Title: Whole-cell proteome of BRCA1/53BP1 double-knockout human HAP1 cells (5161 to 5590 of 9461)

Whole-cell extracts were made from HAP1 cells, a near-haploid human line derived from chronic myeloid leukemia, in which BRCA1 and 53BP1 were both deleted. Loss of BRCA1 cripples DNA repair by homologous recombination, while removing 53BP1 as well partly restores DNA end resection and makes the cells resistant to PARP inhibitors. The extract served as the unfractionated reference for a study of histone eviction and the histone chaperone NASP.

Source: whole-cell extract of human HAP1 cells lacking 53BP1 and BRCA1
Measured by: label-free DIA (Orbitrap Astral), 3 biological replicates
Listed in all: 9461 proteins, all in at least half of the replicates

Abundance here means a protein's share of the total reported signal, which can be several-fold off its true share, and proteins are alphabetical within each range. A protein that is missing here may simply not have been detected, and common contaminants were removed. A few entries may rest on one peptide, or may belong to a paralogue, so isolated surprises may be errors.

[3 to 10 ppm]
ACTL8
ACTMAP
ACTR8
ADAM9
ADAT1
ADCK1
AFTPH
AGPAT1
AGTRAP
AKR1C2/AKR1C1
AKR1C3/AKR1C2/AKR1C1
ALG2
ALG6
ALKBH1
AMDHD2
AMZ2
ANO10
AP4S1
APTX
ARHGAP12
ARHGAP31
ARID3A
ARID4A
ARL14EP
ARL6
ARMC10
ARMC9
ASAP3
ASXL1
ATAD5
ATF7IP2
ATG101
ATG13
ATPAF2
ATXN7
AURKAIP1
BCKDK
BICD1
BLOC1S5
BPGM
C2CD3
C6orf120
CABIN1
CACNA2D1
CADM4
CAMKK2
CAMKV
CAMLG
CAMSAP3
CASC3
CCDC9
CCDC93
CCNH
CCNYL1
CD46
CD59
CDCA3
CDK2AP1/CDK2AP2
CDK5RAP2
CDKN2A
CDKN3
CENPL
CEP72
CEP85
CEP97
CERS4
CERT1
CHCHD1
CHD2
CLASRP
CLCN3
CLGN
CLK1
CMC1
CNNM4
CNPY3
COA1
COX18
COX20
CPAP
CPNE8/CPNE5
CRYBG3
CRYL1
CSNK1G2/CSNK1G1/CSNK1G3
CTU1
CYB5R1
CYP2S1
CYTH1/CYTH2/CYTH3
DAP
DCAF8
DDHD2
DEGS1
DENND4C
DESI1
DHRS7B
DHX32
DNAJC1
DNAJC25
DNM1
DNMT3A/DNMT3B
DOP1B
DPAGT1
DROSHA
DSCC1
DSTYK
DTNA/DTNB
DTNBP1
DTX3L
DUS1L
DVL3/DVL1/DVL1P1
DYNC2I2
DYRK1A
E2F5
EAPP
EDRF1
EFCAB14
EIF4E3
ELMO2
EML2
EP400
EPHB2
EYA3
FAM168A
FAM210A
FAM234A
FAM241A
FARP2
FBXO28
FBXO3
FBXO38
FBXW11/BTRC
FER
FEZ1
FKBP7
FMNL2/FMNL3
FMNL3
FOCAD
FOXN3/FOXJ3/FOXJ2/…
FRA10AC1
FYCO1
G6PC3
GAB1
GALNT7
GCC1
GEMIN8
GFER
GHDC
GLB1L2
GLRX5
GPAT4
GPR107
GPS2
GRB10
GSTCD
GTF2A1
GTPBP3
GYG2
HDAC9
HDHD3
HID1
HMGXB4
HMX3
HOMER1
HRAS
HSPBAP1
IFI30
IFT46
IFT56
INTS15
IP6K1
IQCB1
ISCA1
ITGA7
ITM2B
ITPRIPL2
KANK1
KAT2A
KAZN
KBTBD6/KBTBD7
KCTD1
KDELR1/KDELR2
KDM4A
KDM5A/KDM5B/KDM5D
KIF18B/KIF18A
KIF1B
KIF3A
KIF3B/KIF3C
KLHL11
KYAT1
LETMD1
LIAS
LIAT1
LITAF
LLGL2
LONRF2
LPGAT1
LRCH1
LRP6
LRRC42
LRRC8A
LYSMD2
MAD2L2
MANBA
MAP2K7
MAPT
MCRIP2
METTL14
METTL26
MFSD8
MICAL3
MICALL1
MID1
MIF4GD
MIGA2
MIOS
MISP3
MLYCD
MORC3
MRNIP
MRPL42
MRPS18C
MSL2
MTCL1
MTFR1L
MTIF2
MTMR6
MTRF1
MUTYH
MYC
MYO9B
NAA30
NABP2
NDUFAF1
NEK4
NKIRAS1
NKIRAS2
NOTCH2
NR2C2
NSD3
NSUN3
NSUN4
NUB1
NUDT8
OBSL1
OCLN
ODF2
OGFOD3
OSGEPL1
OXNAD1
P3H3
P3H4
PANK2/PANK3/PANK1
PARL
PARP12
PARP4
PASK
PBX3/PBX1
PEA15
PEX5
PHACTR4
PIGO
PIK3R2
PJA2
PKN3
PKP4
PLEKHF1
PLEKHM2
PLSCR1
PNMA2
PNPLA6
POLE4
POLL
POLR2M
POLR3E
POU3F2/POU3F3/POU3F1
PPIP5K2
PPM1L
PPP1R21
PPP4R4
PRKCZ
PRKD2
PRKRIP1
PRKX
PRR11
PRR14L
PSD3
PTAR1
PTCD2
PTGR3
PTOV1
PTS
PUSL1
QPCTL
QSOX1
RAB28
RAB33B
RABGEF1
RBL1
REPS2
RHBDD2
RIPOR1
RNF14
RNF220
RPS6KA5
RPTOR
RRAS
RSBN1L
RSL24D1
RTL6
RXRB/RXRA
RYBP/YAF2
SAMD4B
SAP30
SCAP
SDC2
SELENON
SELENOS
SENP2
SENP8
SFT2D2
SFT2D3
SH3BP1/BARGIN
SIAE
SIX5
SLC12A6
SLC25A16
SLC25A29
SLC30A1
SLC33A1
SLC35F2
SLC38A1
SLC43A2
SLC7A6OS
SMARCA2
SMG5
SMG8
SMPD1
SMURF1
SNX7
SOX5/SOX6
SPIN2B/SPIN2A
SPRTN
SRFBP1
SS18
STAM2
STARD3NL
STAT6
STK35
STK38
STK38L
STX16
STX3
STXBP4
SUCO
SUV39H1
SYNRG
TAF5
TBC1D24
TCEANC2
TDRD3
TENM4
TERF2
TEX30
TFAP4
TIMM8B
TMBIM6
TMCC3
TMEM115
TMEM47
TMUB1
TMUB2
TNFRSF10B
TNRC6B
TONSL
TOP3B
TOR1B
TP53BP2/PPP1R13B
TP53I11
TPPP3
TRAF3IP1
TRAF6
TRAFD1
TRAPPC1
TRAPPC12
TRIM39
TRIM4
TRIM5
TRIM56
TRIM65
TRIT1
TRMT10A
TRMU
TRPC4AP
TRPM4
TTC17
TTF1
TTYH3
TUBE1
TXNDC15
TYMP
UBAC2
ULBP2/RAET1L/RAET1G
USP36
VANGL1
VHL
VMA21
VPS37B
WDR45
WDR89
WDSUB1
WNK2
WWC1
WWC2
XK
XPA
YBEY
ZCRB1
ZDHHC7
ZNF148
ZNF22
ZNF24
ZNF445/ZNF195/ZNF813/…
ZNF518A
ZNF579
ZNF787
ZNHIT2
ZNHIT3
ZNRF2
ZZEF1
ZZZ3